Saccharomyces cerevisiae BPH1 (Beige protein homolog 1)

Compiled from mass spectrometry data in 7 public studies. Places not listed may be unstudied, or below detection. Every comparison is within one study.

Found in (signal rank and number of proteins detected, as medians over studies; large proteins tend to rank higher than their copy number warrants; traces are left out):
  cultured cells; no. 2200 of 4000 (5 studies, 120 to 2500)

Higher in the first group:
  Saccharomyces cerevisiae chemostat cultures at dilution rate 0.2 per hour; nitrogen limitation (C/N 50) vs carbon limitation: 1.3x (n=2)
  Saccharomyces cerevisiae cells; ethanol vs glucose as carbon source, wild type: quantified only in WT ethanol (n=4)